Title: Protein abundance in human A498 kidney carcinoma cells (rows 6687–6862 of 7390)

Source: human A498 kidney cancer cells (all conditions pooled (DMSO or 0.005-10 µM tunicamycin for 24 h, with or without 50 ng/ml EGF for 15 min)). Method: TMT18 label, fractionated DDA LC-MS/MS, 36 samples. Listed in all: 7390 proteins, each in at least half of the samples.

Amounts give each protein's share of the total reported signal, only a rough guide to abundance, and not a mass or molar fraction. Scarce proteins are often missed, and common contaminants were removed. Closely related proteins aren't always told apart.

6687. NPRL3 – GATOR1 complex protein NPRL3 [Q12980]: 4.3 ppm
6688. ALS2CL – ALS2 C-terminal-like protein [Q60I27]: 4.3 ppm
6689. GFOD2 – Glucose-fructose oxidoreductase domain-containing protein 2 [Q3B7J2]: 4.3 ppm
6690. NBEAL2 – Neurobeachin-like protein 2 [Q6ZNJ1]: 4.3 ppm
6691. RAD18 – E3 ubiquitin-protein ligase RAD18 [Q9NS91]: 4.3 ppm, detected in 18 of 36
6692. TIMELESS – Protein timeless homolog [Q9UNS1]: 4.3 ppm
6693. ADCY6 – Adenylate cyclase type 6 [O43306]: 4.2 ppm
6694. CTSF – Cathepsin F [Q9UBX1]: 4.2 ppm
6695. PHC2 – Polyhomeotic-like protein 2 [Q8IXK0]: 4.2 ppm
6696. GNG7 – Guanine nucleotide-binding protein G(I)/G(S)/G(O) subunit gamma-7 [O60262]: 4.2 ppm
6697. ZFHX4 – Zinc finger homeobox protein 4 [Q86UP3]: 4.2 ppm, detected in 18 of 36
6698. N4BP2L2 – NEDD4-binding protein 2-like 2 [Q92802]: 4.2 ppm, detected in 18 of 36
6699. TMEM120B – Transmembrane protein 120B [A0PK00]: 4.2 ppm
6700. PIKFYVE – 1-phosphatidylinositol 3-phosphate 5-kinase [Q9Y2I7]: 4.2 ppm
6701. ARHGAP42 – Rho GTPase-activating protein 42 [A6NI28]: 4.2 ppm
6702. PANK2/PANK1 – Pantothenate kinase 2, mitochondrial [Q9BZ23]: 4.2 ppm, detected in 18 of 36
6703. USP54 – Ubiquitin carboxyl-terminal hydrolase 54 [Q70EL1]: 4.2 ppm
6704. STK16 – Serine/threonine-protein kinase 16 [O75716]: 4.2 ppm
6705. GRPEL2 – GrpE protein homolog 2, mitochondrial [Q8TAA5]: 4.2 ppm
6706. EXT2 – Exostosin-2 [Q93063]: 4.2 ppm
6707. SPHK2 – Sphingosine kinase 2 [Q9NRA0]: 4.2 ppm, detected in 18 of 36
6708. PREX1 – Phosphatidylinositol 3,4,5-trisphosphate-dependent Rac exchanger 1 protein [Q8TCU6]: 4.2 ppm
6709. NHSL1 – NHS-like protein 1 [Q5SYE7]: 4.2 ppm, detected in 18 of 36
6710. ARVCF – Splicing regulator ARVCF [O00192]: 4.2 ppm
6711. JRK – Jerky protein homolog [O75564]: 4.2 ppm, detected in 18 of 36
6712. MTFR2 – Mitochondrial fission regulator 2 [Q6P444]: 4.2 ppm
6713. STARD7 – StAR-related lipid transfer protein 7, mitochondrial [Q9NQZ5]: 4.2 ppm
6714. BTBD1 – BTB/POZ domain-containing protein 1 [Q9H0C5]: 4.2 ppm
6715. RARB – Retinoic acid receptor beta [P10826]: 4.2 ppm
6716. GRAMD2B – GRAM domain-containing protein 2B [Q96HH9]: 4.2 ppm, detected in 18 of 36
6717. TOP3A – DNA topoisomerase 3-alpha [Q13472]: 4.1 ppm
6718. MRPS18C – Small ribosomal subunit protein bS18m [Q9Y3D5]: 4.1 ppm
6719. HMGCR – 3-hydroxy-3-methylglutaryl-coenzyme A reductase [P04035]: 4.1 ppm
6720. C1QL4 – Complement C1q-like protein 4 [Q86Z23]: 4.1 ppm, detected in 18 of 36
6721. UBXN2A – UBX domain-containing protein 2A [P68543]: 4.1 ppm, detected in 18 of 36
6722. DAPK2 – Death-associated protein kinase 2 [Q9UIK4]: 4.1 ppm
6723. AP1S2 – AP-1 complex subunit sigma-2 [P56377]: 4.1 ppm
6724. NCOA1 – Nuclear receptor coactivator 1 [Q15788]: 4.1 ppm
6725. LDB1 – LIM domain-binding protein 1 [Q86U70]: 4.1 ppm
6726. COL1A1 – Collagen alpha-1(I) chain [P02452]: 4.1 ppm, detected in 18 of 36
6727. KIF27 – Kinesin-like protein KIF27 [Q86VH2]: 4.1 ppm, detected in 18 of 36
6728. FBXO44 – F-box only protein 44 [Q9H4M3]: 4.1 ppm
6729. L3MBTL2 – Lethal(3)malignant brain tumor-like protein 2 [Q969R5]: 4.1 ppm
6730. DNAJC14 – DnaJ homolog subfamily C member 14 [Q6Y2X3]: 4.1 ppm
6731. KHNYN – Protein KHNYN [O15037]: 4.1 ppm
6732. PRXL2B – Prostamide/prostaglandin F synthase [Q8TBF2]: 4.1 ppm
6733. PPIP5K1 – Inositol hexakisphosphate and diphosphoinositol-pentakisphosphate kinase 1 [Q6PFW1]: 4.1 ppm
6734. CENPM – Centromere protein M [Q9NSP4]: 4.1 ppm
6735. MSRA – Mitochondrial peptide methionine sulfoxide reductase [Q9UJ68]: 4.1 ppm
6736. TATDN3 – Deoxyribonuclease TATDN3 [Q17R31]: 4.1 ppm
6737. IFIH1 – Interferon-induced helicase C domain-containing protein 1 [Q9BYX4]: 4 ppm
6738. BRSK2 – Serine/threonine-protein kinase BRSK2 [Q8IWQ3]: 4 ppm
6739. PJA2 – E3 ubiquitin-protein ligase Praja-2 [O43164]: 4 ppm
6740. BMAL1 – Basic helix-loop-helix ARNT-like protein 1 [O00327]: 4 ppm, detected in 18 of 36
6741. SPINDOC – Spindlin interactor and repressor of chromatin-binding protein [Q9BUA3]: 4 ppm
6742. AMIGO2 – Amphoterin-induced protein 2 [Q86SJ2]: 4 ppm
6743. LMBRD1 – Lysosomal cobalamin transport escort protein LMBD1 [Q9NUN5]: 4 ppm
6744. RTEL1 – Regulator of telomere elongation helicase 1 [Q9NZ71]: 4 ppm, detected in 18 of 36
6745. ZBTB11 – Zinc finger and BTB domain-containing protein 11 [O95625]: 4 ppm
6746. GTF2H5 – General transcription factor IIH subunit 5 [Q6ZYL4]: 4 ppm
6747. CELSR2 – Cadherin EGF LAG seven-pass G-type receptor 2 [Q9HCU4]: 4 ppm, detected in 18 of 36
6748. CEP68 – Centrosomal protein of 68 kDa [Q76N32]: 4 ppm
6749. ARHGEF10L – Rho guanine nucleotide exchange factor 10-like protein [Q9HCE6]: 4 ppm
6750. POLK – DNA polymerase kappa [Q9UBT6]: 4 ppm
6751. KRT19 – Keratin, type I cytoskeletal 19 [P08727]: 4 ppm
6752. AHCYL2 – Adenosylhomocysteinase 3 [Q96HN2]: 3.9 ppm
6753. YIF1B – Protein YIF1B [Q5BJH7]: 3.9 ppm
6754. GBA2 – Non-lysosomal glucosylceramidase [Q9HCG7]: 3.9 ppm
6755. FAM120B – Constitutive coactivator of peroxisome proliferator-activated receptor gamma [Q96EK7]: 3.9 ppm
6756. FAM8A1 – Protein FAM8A1 [Q9UBU6]: 3.9 ppm
6757. ARHGAP27 – Rho GTPase-activating protein 27 [Q6ZUM4]: 3.9 ppm
6758. DCUN1D4 – DCN1-like protein 4 [Q92564]: 3.9 ppm
6759. C6orf89 – Bombesin receptor-activated protein C6orf89 [Q6UWU4]: 3.9 ppm
6760. C1RL – Complement C1r subcomponent-like protein [Q9NZP8]: 3.9 ppm
6761. MALSU1 – Mitochondrial assembly of ribosomal large subunit protein 1 [Q96EH3]: 3.9 ppm
6762. FAM149A – Protein FAM149A [A5PLN7]: 3.9 ppm, detected in 18 of 36
6763. CWF19L2 – CWF19-like protein 2 [Q2TBE0]: 3.9 ppm, detected in 18 of 36
6764. RNF149 – E3 ubiquitin-protein ligase RNF149 [Q8NC42]: 3.9 ppm
6765. RNLS – Renalase [Q5VYX0]: 3.9 ppm
6766. IL13RA1 – Interleukin-13 receptor subunit alpha-1 [P78552]: 3.9 ppm
6767. SKP2 – S-phase kinase-associated protein 2 [Q13309]: 3.9 ppm
6768. POU3F3 – POU domain, class 3, transcription factor 3 [P20264]: 3.8 ppm
6769. ZNF7 – Zinc finger protein 7 [P17097]: 3.8 ppm
6770. IFT56 – Intraflagellar transport protein 56 [A0AVF1]: 3.8 ppm, detected in 18 of 36
6771. SCHIP1/IQCJ-SCHIP1 – Schwannomin-interacting protein 1 [P0DPB3]: 3.8 ppm
6772. FBH1 – F-box DNA helicase 1 [Q8NFZ0]: 3.8 ppm
6773. PABIR2 – PABIR family member 2 [Q7Z309]: 3.8 ppm
6774. BLTP2 – Bridge-like lipid transfer protein family member 2 [Q14667]: 3.8 ppm
6775. RAB4B – Ras-related protein Rab-4B [P61018]: 3.8 ppm
6776. THNSL2 – Threonine synthase-like 2 [Q86YJ6]: 3.8 ppm, detected in 18 of 36
6777. SLC16A4 – Monocarboxylate transporter 5 [O15374]: 3.8 ppm
6778. BEND3 – BEN domain-containing protein 3 [Q5T5X7]: 3.8 ppm, detected in 18 of 36
6779. WDR62 – WD repeat-containing protein 62 [O43379]: 3.8 ppm
6780. SYDE1 – Rho GTPase-activating protein SYDE1 [Q6ZW31]: 3.8 ppm
6781. LCOR – Ligand-dependent corepressor [Q96JN0]: 3.8 ppm
6782. IFT70A/IFT70B – Intraflagellar transport protein 70A [Q86WT1]: 3.8 ppm
6783. LRP4 – Low-density lipoprotein receptor-related protein 4 [O75096]: 3.8 ppm
6784. C1orf226 – Uncharacterized protein C1orf226 [A1L170]: 3.7 ppm
6785. JADE2 – E3 ubiquitin-protein ligase Jade-2 [Q9NQC1]: 3.7 ppm
6786. TBL1X/TBL1Y – F-box-like/WD repeat-containing protein TBL1X [O60907]: 3.7 ppm
6787. MAPK11 – Mitogen-activated protein kinase 11 [Q15759]: 3.7 ppm, detected in 18 of 36
6788. NCAPD3 – Condensin-2 complex subunit D3 [P42695]: 3.7 ppm, detected in 18 of 36
6789. PELI1/PELI3 – E3 ubiquitin-protein ligase pellino homolog 1 [Q96FA3]: 3.7 ppm, detected in 18 of 36
6790. TAF12 – Transcription initiation factor TFIID subunit 12 [Q16514]: 3.7 ppm
6791. COX11 – Cytochrome c oxidase assembly protein COX11, mitochondrial [Q9Y6N1]: 3.7 ppm
6792. DFFB – DNA fragmentation factor subunit beta [O76075]: 3.7 ppm
6793. SETMAR – Histone-lysine N-methyltransferase SETMAR [Q53H47]: 3.7 ppm
6794. ZBTB47/ZNF652 – Zinc finger and BTB domain-containing protein 47 [Q9UFB7]: 3.7 ppm, detected in 18 of 36
6795. SP4 – Transcription factor Sp4 [Q02446]: 3.7 ppm, detected in 18 of 36
6796. IFRD2 – Interferon-related developmental regulator 2 [Q12894]: 3.7 ppm, detected in 18 of 36
6797. MPC2 – Mitochondrial pyruvate carrier 2 [O95563]: 3.7 ppm
6798. KDM3A – Lysine-specific demethylase 3A [Q9Y4C1]: 3.7 ppm
6799. DIPK1A – Divergent protein kinase domain 1A [Q5T7M9]: 3.7 ppm, detected in 18 of 36
6800. KCTD17 – BTB/POZ domain-containing protein KCTD17 [Q8N5Z5]: 3.7 ppm
6801. MCRS1 – Microspherule protein 1 [Q96EZ8]: 3.6 ppm
6802. ANXA10 – Annexin A10 [Q9UJ72]: 3.6 ppm
6803. RPAIN – RPA-interacting protein [Q86UA6]: 3.6 ppm
6804. STOML1 – Stomatin-like protein 1 [Q9UBI4]: 3.6 ppm
6805. BTBD9 – BTB/POZ domain-containing protein 9 [Q96Q07]: 3.6 ppm, detected in 18 of 36
6806. CENPL – Centromere protein L [Q8N0S6]: 3.6 ppm
6807. TGIF1/TGIF2 – Homeobox protein TGIF1 [Q15583]: 3.6 ppm
6808. RNF115 – E3 ubiquitin-protein ligase RNF115 [Q9Y4L5]: 3.6 ppm
6809. NKIRAS2 – NF-kappa-B inhibitor-interacting Ras-like protein 2 [Q9NYR9]: 3.6 ppm
6810. MRPL52 – Large ribosomal subunit protein mL52 [Q86TS9]: 3.6 ppm
6811. NAPEPLD – N-acyl-phosphatidylethanolamine-hydrolyzing phospholipase D [Q6IQ20]: 3.6 ppm, detected in 18 of 36
6812. SLC26A2 – Sulfate transporter [P50443]: 3.6 ppm
6813. ZNF12/RBAK – Zinc finger protein 12 [P17014]: 3.6 ppm
6814. MID1IP1 – Mid1-interacting protein 1 [Q9NPA3]: 3.6 ppm
6815. ANAPC13 – Anaphase-promoting complex subunit 13 [Q9BS18]: 3.6 ppm
6816. MYSM1 – Deubiquitinase MYSM1 [Q5VVJ2]: 3.6 ppm
6817. BMI1/PCGF2 – Polycomb complex protein BMI-1 [P35226]: 3.6 ppm, detected in 18 of 36
6818. XXYLT1 – Xyloside xylosyltransferase 1 [Q8NBI6]: 3.6 ppm
6819. MTERF4 – Transcription termination factor 4, mitochondrial [Q7Z6M4]: 3.6 ppm
6820. KIAA0232 – Uncharacterized protein KIAA0232 [Q92628]: 3.6 ppm, detected in 18 of 36
6821. INAVA – Innate immunity activator protein [Q3KP66]: 3.6 ppm
6822. RBM4B – RNA-binding protein 4B [Q9BQ04]: 3.6 ppm
6823. SLC25A26 – Mitochondrial S-adenosylmethionine carrier protein [Q70HW3]: 3.6 ppm, detected in 18 of 36
6824. APOL3 – Apolipoprotein L3 [O95236]: 3.5 ppm
6825. AXIN1 – Axin-1 [O15169]: 3.5 ppm, detected in 18 of 36
6826. WDR20 – WD repeat-containing protein 20 [Q8TBZ3]: 3.5 ppm
6827. PIGH – Phosphatidylinositol N-acetylglucosaminyltransferase subunit H [Q14442]: 3.5 ppm, detected in 18 of 36
6828. BBS1 – BBSome complex member BBS1 [Q8NFJ9]: 3.5 ppm
6829. ANKRD39 – Ankyrin repeat domain-containing protein 39 [Q53RE8]: 3.5 ppm
6830. ZHX3 – Zinc fingers and homeoboxes protein 3 [Q9H4I2]: 3.5 ppm
6831. COQ7 – NADPH-dependent 3-demethoxyubiquinone 3-hydroxylase, mitochondrial [Q99807]: 3.5 ppm
6832. NUS1 – Dehydrodolichyl diphosphate synthase complex subunit NUS1 [Q96E22]: 3.5 ppm, detected in 18 of 36
6833. GK/GK2/GK3 – Glycerol kinase [P32189]: 3.5 ppm
6834. C9orf40 – Uncharacterized protein C9orf40 [Q8IXQ3]: 3.5 ppm
6835. LMF1 – Lipase maturation factor 1 [Q96S06]: 3.5 ppm
6836. RLF – Zinc finger protein Rlf [Q13129]: 3.5 ppm, detected in 18 of 36
6837. HDDC3 – Guanosine-3',5'-bis(diphosphate) 3'-pyrophosphohydrolase MESH1 [Q8N4P3]: 3.5 ppm
6838. RNF123 – E3 ubiquitin-protein ligase RNF123 [Q5XPI4]: 3.5 ppm
6839. FASTKD3 – FAST kinase domain-containing protein 3, mitochondrial [Q14CZ7]: 3.4 ppm
6840. CSGALNACT2 – Chondroitin sulfate N-acetylgalactosaminyltransferase 2 [Q8N6G5]: 3.4 ppm, detected in 18 of 36
6841. JADE3 – Protein Jade-3 [Q92613]: 3.4 ppm, detected in 18 of 36
6842. WIPF1 – WAS/WASL-interacting protein family member 1 [O43516]: 3.4 ppm, detected in 18 of 36
6843. ZNF865 – Zinc finger protein 865 [P0CJ78]: 3.4 ppm
6844. TADA1 – Transcriptional adapter 1 [Q96BN2]: 3.4 ppm
6845. RBM23 – Probable RNA-binding protein 23 [Q86U06]: 3.4 ppm
6846. PROS1 – Vitamin K-dependent protein S [P07225]: 3.4 ppm
6847. ING5 – Inhibitor of growth protein 5 [Q8WYH8]: 3.4 ppm, detected in 18 of 36
6848. RUSC1 – AP-4 complex accessory subunit RUSC1 [Q9BVN2]: 3.3 ppm
6849. ASB13 – Ankyrin repeat and SOCS box protein 13 [Q8WXK3]: 3.3 ppm
6850. ELF4 – ETS-related transcription factor Elf-4 [Q99607]: 3.3 ppm
6851. KLHL5 – Kelch-like protein 5 [Q96PQ7]: 3.3 ppm
6852. ZBTB43 – Zinc finger and BTB domain-containing protein 43 [O43298]: 3.3 ppm
6853. EIF5A2 – Eukaryotic translation initiation factor 5A-2 [Q9GZV4]: 3.3 ppm, detected in 18 of 36
6854. RCE1 – CAAX prenyl protease 2 [Q9Y256]: 3.3 ppm
6855. PTGR3 – Prostaglandin reductase 3 [Q8N4Q0]: 3.3 ppm
6856. PCGF6 – Polycomb group RING finger protein 6 [Q9BYE7]: 3.3 ppm
6857. TCHP – Trichoplein keratin filament-binding protein [Q9BT92]: 3.3 ppm, detected in 18 of 36
6858. STC2 – Stanniocalcin-2 [O76061]: 3.3 ppm
6859. ZNF446 – Zinc finger protein 446 [Q9NWS9]: 3.3 ppm, detected in 18 of 36
6860. MR1 – Major histocompatibility complex class I-related protein 1 [Q95460]: 3.3 ppm
6861. CASTOR1 – Cytosolic arginine sensor for mTORC1 subunit 1 [Q8WTX7]: 3.3 ppm, detected in 18 of 36
6862. NRG1 – Pro-neuregulin-1, membrane-bound isoform [Q02297]: 3.3 ppm